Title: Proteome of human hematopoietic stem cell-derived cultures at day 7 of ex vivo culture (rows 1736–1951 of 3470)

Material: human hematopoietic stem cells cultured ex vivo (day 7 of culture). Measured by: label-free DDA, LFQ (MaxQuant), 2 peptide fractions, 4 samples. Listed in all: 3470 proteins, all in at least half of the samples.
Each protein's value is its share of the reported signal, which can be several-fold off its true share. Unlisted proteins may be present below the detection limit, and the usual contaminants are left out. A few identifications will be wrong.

ELF1, ETS-related transcription factor Elf-1 [P32519]; 55 ppm
IGF2BP2, Insulin-like growth factor 2 mRNA-binding protein 2 [Q9Y6M1]; 55 ppm
ATG4B, Cysteine protease ATG4B [Q9Y4P1]; 55 ppm
ABHD11, sn-1-specific diacylglycerol lipase ABHD11 [Q8NFV4]; 55 ppm
STAG2, Cohesin subunit SA-2 [Q8N3U4]; 55 ppm
UNC45A, Protein unc-45 homolog A [Q9H3U1]; 55 ppm
AKAP8L, A-kinase anchor protein 8-like [Q9ULX6]; 55 ppm
SLX9, Ribosome biogenesis protein SLX9 homolog [Q9NSI2]; 55 ppm
ANKHD1, Ankyrin repeat and KH domain-containing protein 1 [Q8IWZ3]; 55 ppm
COPS7B, COP9 signalosome complex subunit 7b [Q9H9Q2]; 55 ppm
KRI1, Protein KRI1 homolog [Q8N9T8]; 55 ppm
NAF1, H/ACA ribonucleoprotein complex non-core subunit NAF1 [Q96HR8]; 55 ppm
RYBP, RING1 and YY1-binding protein [Q8N488]; 55 ppm
CDK7, Cyclin-dependent kinase 7 [P50613]; 55 ppm
TRMT61A, tRNA (adenine(58)-N(1))-methyltransferase catalytic subunit TRMT61A [Q96FX7]; 55 ppm
NIT2, Omega-amidase NIT2 [Q9NQR4]; 55 ppm
AK1, Adenylate kinase isoenzyme 1 [P00568]; 54 ppm
SPCS2, Signal peptidase complex subunit 2 [Q15005]; 54 ppm
MRPL47, Large ribosomal subunit protein uL29m [Q9HD33]; 54 ppm
PDCD6, Programmed cell death protein 6 [O75340]; 54 ppm
MRPL37, Large ribosomal subunit protein mL37 [Q9BZE1]; 54 ppm
COPZ1, Coatomer subunit zeta-1 [P61923]; 54 ppm
NUP188, Nucleoporin NUP188 [Q5SRE5]; 54 ppm
SH3BP5L, SH3 domain-binding protein 5-like [Q7L8J4]; 54 ppm
ACOX1, Peroxisomal acyl-coenzyme A oxidase 1 [Q15067]; 54 ppm
NDUFA6, NADH dehydrogenase [ubiquinone] 1 alpha subcomplex subunit 6 [P56556]; 54 ppm
NDUFA10, NADH dehydrogenase [ubiquinone] 1 alpha subcomplex subunit 10, mitochondrial [O95299]; 54 ppm
SEC61A1/SEC61A2, Protein transport protein Sec61 subunit alpha isoform 1 [P61619]; 54 ppm
SEC16A, Protein transport protein Sec16A [O15027]; 54 ppm
RMI2, RecQ-mediated genome instability protein 2 [Q96E14]; 54 ppm
PTTG1/PTTG2/PTTG3P, Securin [O95997]; 54 ppm
RIC8A, Chaperone Ric-8A [Q9NPQ8]; 54 ppm
PRCC, Proline-rich protein PRCC [Q92733]; 54 ppm
IKBKG, NF-kappa-B essential modulator [Q9Y6K9]; 54 ppm
DRG2, Developmentally-regulated GTP-binding protein 2 [P55039]; 54 ppm
WDR43, WD repeat-containing protein 43 [Q15061]; 53 ppm
ZC3H18, Zinc finger CCCH domain-containing protein 18 [Q86VM9]; 53 ppm
ELMO1, Engulfment and cell motility protein 1 [Q92556]; 53 ppm
FNTA, Protein farnesyltransferase/geranylgeranyltransferase type-1 subunit alpha [P49354]; 53 ppm
GNL3L, Guanine nucleotide-binding protein-like 3-like protein [Q9NVN8]; 53 ppm
APOBEC3B, DNA dC->dU-editing enzyme APOBEC-3B [Q9UH17]; 53 ppm
OSGEP, tRNA N6-adenosine threonylcarbamoyltransferase [Q9NPF4]; 53 ppm
IMP3, U3 small nucleolar ribonucleoprotein protein IMP3 [Q9NV31]; 53 ppm
YLPM1, YLP motif-containing protein 1 [P49750]; 53 ppm
APLP2, Amyloid beta precursor like protein 2 [Q06481]; 53 ppm
NRBP1, Nuclear receptor-binding protein [Q9UHY1]; 53 ppm
EXOSC6, Exosome complex component MTR3 [Q5RKV6]; 53 ppm
ITGB6, Integrin beta-6 [P18564]; 53 ppm
MAP2K1, Dual specificity mitogen-activated protein kinase kinase 1 [Q02750]; 53 ppm
CIAO1, Probable cytosolic iron-sulfur protein assembly protein CIAO1 [O76071]; 53 ppm
CMC2, COX assembly mitochondrial protein 2 homolog [Q9NRP2]; 53 ppm
FHL2, Four and a half LIM domains protein 2 [Q14192]; 53 ppm
PDXK, Pyridoxal kinase [O00764]; 52 ppm
KGD4, Alpha-ketoglutarate dehydrogenase component 4 [P82909]; 52 ppm
PPCS, Phosphopantothenate--cysteine ligase [Q9HAB8]; 52 ppm
OGFOD1, Prolyl 3-hydroxylase OGFOD1 [Q8N543]; 52 ppm
CCNA2, Cyclin-A2 [P20248]; 52 ppm
MRPL2, Large ribosomal subunit protein uL2m [Q5T653]; 52 ppm
STAT1, Signal transducer and activator of transcription 1-alpha/beta [P42224]; 52 ppm
NUP43, Nucleoporin Nup43 [Q8NFH3]; 52 ppm
GPATCH11, G patch domain-containing protein 11 [Q8N954]; 52 ppm
ISCU, Iron-sulfur cluster assembly enzyme ISCU [Q9H1K1]; 52 ppm
SSBP3, Single-stranded DNA-binding protein 3 [Q9BWW4]; 52 ppm
SWAP70, Switch-associated protein 70 [Q9UH65]; 52 ppm
SCO1, Protein SCO1 homolog, mitochondrial [O75880]; 52 ppm
ZFP91, E3 ubiquitin-protein ligase ZFP91 [Q96JP5]; 52 ppm
ASMTL, Probable bifunctional dTTP/UTP pyrophosphatase/methyltransferase protein [O95671]; 51 ppm
MRPL11, Large ribosomal subunit protein uL11m [Q9Y3B7]; 51 ppm
ATP2A2, Sarcoplasmic/endoplasmic reticulum calcium ATPase 2 [P16615]; 51 ppm
BPNT1, 3'(2'),5'-bisphosphate nucleotidase 1 [O95861]; 51 ppm
EIF4A2, Eukaryotic initiation factor 4A-II [Q14240]; 51 ppm
UBE3A, Ubiquitin-protein ligase E3A [Q05086]; 51 ppm
EXOSC2, Exosome complex component RRP4 [Q13868]; 51 ppm
DYNC2H1, Cytoplasmic dynein 2 heavy chain 1 [Q8NCM8]; 51 ppm
OSBP, Oxysterol-binding protein 1 [P22059]; 51 ppm
GNAI3, Guanine nucleotide-binding protein G(i) subunit alpha-3 [P08754]; 51 ppm
MRPL24, Large ribosomal subunit protein uL24m [Q96A35]; 51 ppm
SLC7A5, Large neutral amino acids transporter small subunit 1 [Q01650]; 51 ppm
GATA1, Erythroid transcription factor [P15976]; 51 ppm
CD151, CD151 antigen [P48509]; 51 ppm
MRPL41, Large ribosomal subunit protein mL41 [Q8IXM3]; 51 ppm
SZRD1, SUZ RNA-binding domain-containing [Q7Z422]; 50 ppm
SNAPIN, SNARE-associated protein Snapin [O95295]; 50 ppm
NIPSNAP1, Protein NipSnap homolog 1 [Q9BPW8]; 50 ppm
GOLPH3, Golgi phosphoprotein 3 [Q9H4A6]; 50 ppm
UBE2S, Ubiquitin-conjugating enzyme E2 S [Q16763]; 50 ppm
PPT1, Palmitoyl-protein thioesterase 1 [P50897]; 50 ppm
NAPG, Gamma-soluble NSF attachment protein [Q99747]; 50 ppm
CDC23, Cell division cycle protein 23 homolog [Q9UJX2]; 50 ppm
HMCES, Abasic site processing protein HMCES [Q96FZ2]; 50 ppm
NDUFV1, NADH dehydrogenase [ubiquinone] flavoprotein 1, mitochondrial [P49821]; 50 ppm
MRPL58, Large ribosomal subunit protein mL62 [Q14197]; 50 ppm
MVD, Diphosphomevalonate decarboxylase [P53602]; 50 ppm
UFL1, E3 UFM1-protein ligase 1 [O94874]; 50 ppm
UBE2T, Ubiquitin-conjugating enzyme E2 T [Q9NPD8]; 49 ppm
GNA13, Guanine nucleotide-binding protein subunit alpha-13 [Q14344]; 49 ppm
SLC29A1, Equilibrative nucleoside transporter 1 [Q99808]; 49 ppm
RAB3GAP2, Rab3 GTPase-activating protein non-catalytic subunit [Q9H2M9]; 49 ppm
THOC5, THO complex subunit 5 [Q13769]; 49 ppm
KIF15, Kinesin-like protein KIF15 [Q9NS87]; 49 ppm
RAP2C, Ras-related protein Rap-2c [Q9Y3L5]; 49 ppm
GPN1, GPN-loop GTPase 1 [Q9HCN4]; 49 ppm
TRAPPC3, Trafficking protein particle complex subunit 3 [O43617]; 49 ppm
GBE1, 1,4-alpha-glucan-branching enzyme [Q04446]; 49 ppm
WDR36, WD repeat-containing protein 36 [Q8NI36]; 49 ppm
AP3D1, AP-3 complex subunit delta-1 [O14617]; 49 ppm
ZFAND6, AN1-type zinc finger protein 6 [Q6FIF0]; 49 ppm
SPINT2, Kunitz-type protease inhibitor 2 [O43291]; 49 ppm
NDUFB6, NADH dehydrogenase [ubiquinone] 1 beta subcomplex subunit 6 [O95139]; 49 ppm
COMMD10, COMM domain-containing protein 10 [Q9Y6G5]; 49 ppm
RHEB, GTP-binding protein Rheb [Q15382]; 49 ppm
DAP3, Small ribosomal subunit protein mS29 [P51398]; 49 ppm
XRCC4, DNA repair protein XRCC4 [Q13426]; 49 ppm
BIN2, Bridging integrator 2 [Q9UBW5]; 49 ppm
LRPAP1, Alpha-2-macroglobulin receptor-associated protein [P30533]; 49 ppm
C11orf68, UPF0696 protein C11orf68 [Q9H3H3]; 48 ppm
SCAF4, SR-related and CTD-associated factor 4 [O95104]; 48 ppm
NSA2, Ribosome biogenesis protein NSA2 homolog [O95478]; 48 ppm
HSDL2, Hydroxysteroid dehydrogenase-like protein 2 [Q6YN16]; 48 ppm
MZT2B, Mitotic-spindle organizing protein 2B [Q6NZ67]; 48 ppm
NGDN, Neuroguidin [Q8NEJ9]; 48 ppm
SEC11A, Signal peptidase complex catalytic subunit SEC11A [P67812]; 48 ppm
YTHDF3, YTH domain-containing family protein 3 [Q7Z739]; 48 ppm
TTC4, Tetratricopeptide repeat protein 4 [O95801]; 48 ppm
CCNB1, G2/mitotic-specific cyclin-B1 [P14635]; 48 ppm
ARL3, ADP-ribosylation factor-like protein 3 [P36405]; 48 ppm
KIF5B, Kinesin-1 heavy chain [P33176]; 48 ppm
RAB21, Ras-related protein Rab-21 [Q9UL25]; 48 ppm
TPX2, Targeting protein for Xklp2 [Q9ULW0]; 48 ppm
P4HB, Protein disulfide-isomerase [P07237]; 47 ppm
PTCD3, Small ribosomal subunit protein mS39 [Q96EY7]; 47 ppm
MRPS31, Small ribosomal subunit protein mS31 [Q92665]; 47 ppm
THYN1, Thymocyte nuclear protein 1 [Q9P016]; 47 ppm
CUL2, Cullin-2 [Q13617]; 47 ppm
H1-0, Histone H1.0 [P07305]; 47 ppm
LZTFL1, Leucine zipper transcription factor-like protein 1 [Q9NQ48]; 47 ppm
FN3K, Fructosamine-3-kinase [Q9H479]; 47 ppm
NXF1, Nuclear RNA export factor 1 [Q9UBU9]; 47 ppm
UTP3, Something about silencing protein 10 [Q9NQZ2]; 47 ppm
SAMM50, Sorting and assembly machinery component 50 homolog [Q9Y512]; 47 ppm
NMD3, 60S ribosomal export protein NMD3 [Q96D46]; 47 ppm
CASP6, Caspase-6 [P55212]; 47 ppm
DPM1, Dolichol-phosphate mannosyltransferase subunit 1 [O60762]; 47 ppm
RRP12, RRP12-like protein [Q5JTH9]; 47 ppm
MT-ATP8, ATP synthase F(0) complex subunit 8 [P03928]; 46 ppm
TOE1, Target of EGR1 protein 1 [Q96GM8]; 46 ppm
PYCR1, Pyrroline-5-carboxylate reductase 1, mitochondrial [P32322]; 46 ppm
NUP153, Nuclear pore complex protein Nup153 [P49790]; 46 ppm
TRIP13, Pachytene checkpoint protein 2 homolog [Q15645]; 46 ppm
SLC25A20, Mitochondrial carnitine/acylcarnitine carrier protein [O43772]; 46 ppm
FADS2, Acyl-CoA 6-desaturase [O95864]; 46 ppm
LYPLA1, Acyl-protein thioesterase 1 [O75608]; 46 ppm
EEF1D, Elongation factor 1-delta [P29692]; 46 ppm
SLBP, Histone RNA hairpin-binding protein [Q14493]; 46 ppm
RELA, Transcription factor p65 [Q04206]; 46 ppm
DHRS11, Dehydrogenase/reductase SDR family member 11 [Q6UWP2]; 46 ppm
FAM98A, Protein FAM98A [Q8NCA5]; 46 ppm
DNAJB6, DnaJ homolog subfamily B member 6 [O75190]; 46 ppm
AFG3L2, Mitochondrial inner membrane m-AAA protease component AFG3L2 [Q9Y4W6]; 46 ppm
DHPS, Deoxyhypusine synthase [P49366]; 46 ppm
MRPS17, Small ribosomal subunit protein uS17m [Q9Y2R5]; 46 ppm
GNAS, Guanine nucleotide-binding protein G(s) subunit alpha isoforms short [P63092]; 46 ppm
POLA2, DNA polymerase alpha subunit B [Q14181]; 46 ppm
MYLK, Myosin light chain kinase, smooth muscle [Q15746]; 46 ppm
UBA5, Ubiquitin-like modifier-activating enzyme 5 [Q9GZZ9]; 45 ppm
YTHDC2, 3'-5' RNA helicase YTHDC2 [Q9H6S0]; 45 ppm
PRKAA1, 5'-AMP-activated protein kinase catalytic subunit alpha-1 [Q13131]; 45 ppm
CCNDBP1, Cyclin-D1-binding protein 1 [O95273]; 45 ppm
LETM1, Mitochondrial proton/calcium exchanger protein [O95202]; 45 ppm
MTHFR, Methylenetetrahydrofolate reductase (NADPH) [P42898]; 45 ppm
CNOT9, CCR4-NOT transcription complex subunit 9 [Q92600]; 45 ppm
SLK, STE20-like serine/threonine-protein kinase [Q9H2G2]; 45 ppm
PDCD11, Protein RRP5 homolog [Q14690]; 45 ppm
ATP6V0D1, V-type proton ATPase subunit d 1 [P61421]; 45 ppm
THUMPD3, tRNA (guanine(6)-N(2))-methyltransferase THUMP3 [Q9BV44]; 45 ppm
CLPP, ATP-dependent Clp protease proteolytic subunit, mitochondrial [Q16740]; 45 ppm
NOC3L, Nucleolar complex protein 3 homolog [Q8WTT2]; 45 ppm
PRPSAP2, Phosphoribosyl pyrophosphate synthase-associated protein 2 [O60256]; 45 ppm
NPLOC4, Nuclear protein localization protein 4 homolog [A0A994J7H4]; 45 ppm
SURF4, Surfeit locus protein 4 [O15260]; 45 ppm
FKBP15, FK506-binding protein 15 [Q5T1M5]; 45 ppm
FLOT2, Flotillin-2 [Q14254]; 45 ppm
PNO1, RNA-binding protein PNO1 [Q9NRX1]; 45 ppm
GFPT1, Glutamine--fructose-6-phosphate aminotransferase [isomerizing] 1 [Q06210]; 45 ppm
AP1S1, AP-1 complex subunit sigma-1A [P61966]; 45 ppm
LSM14B, Protein LSM14 homolog B [Q9BX40]; 44 ppm
NMI, N-myc-interactor [Q13287]; 44 ppm
VAMP3, Vesicle-associated membrane protein 3 [Q15836]; 44 ppm
WDR74, WD repeat-containing protein 74 [Q6RFH5]; 44 ppm
FLOT1, Flotillin-1 [O75955]; 44 ppm
ZMYND8, MYND-type zinc finger-containing chromatin reader ZMYND8 [Q9ULU4]; 44 ppm
STXBP3, Syntaxin-binding protein 3 [O00186]; 44 ppm
SUPT6H, Transcription elongation factor SPT6 [Q7KZ85]; 44 ppm
OGFR, Opioid growth factor receptor [Q9NZT2]; 44 ppm
ATP6V1H, V-type proton ATPase subunit H [Q9UI12]; 44 ppm
MYG1, MYG1 exonuclease [Q9HB07]; 44 ppm
MRPL17, Large ribosomal subunit protein bL17m [Q9NRX2]; 44 ppm
RAB3IL1, RAB3A interacting protein like 1 [E9PK89]; 44 ppm
CSTF3, Cleavage stimulation factor subunit 3 [Q12996]; 44 ppm
KIF2C, Kinesin-like protein KIF2C [Q99661]; 44 ppm
GHITM, Growth hormone-inducible transmembrane protein [Q9H3K2]; 44 ppm
NAE1, NEDD8-activating enzyme E1 regulatory subunit [Q13564]; 44 ppm
UBE2F, NEDD8-conjugating enzyme UBE2F [Q969M7]; 44 ppm
TMEM33, Transmembrane protein 33 [P57088]; 44 ppm
EED, Polycomb protein EED [O75530]; 44 ppm
GSDMD, Gasdermin-D [P57764]; 44 ppm
POLD1, DNA polymerase delta catalytic subunit [P28340]; 44 ppm
NDUFB5, NADH dehydrogenase [ubiquinone] 1 beta subcomplex subunit 5, mitochondrial [O43674]; 44 ppm
COG7, Conserved oligomeric Golgi complex subunit 7 [P83436]; 44 ppm
MYBBP1A, Myb-binding protein 1A [Q9BQG0]; 44 ppm
LANCL2, LanC-like protein 2 [Q9NS86]; 44 ppm
NDUFB9, NADH dehydrogenase [ubiquinone] 1 beta subcomplex subunit 9 [Q9Y6M9]; 44 ppm
BAG5, BAG family molecular chaperone regulator 5 [Q9UL15]; 44 ppm
MKLN1, Muskelin [Q9UL63]; 44 ppm
DNPEP, Aspartyl aminopeptidase [Q9ULA0]; 43 ppm
GALE, UDP-glucose 4-epimerase [Q14376]; 43 ppm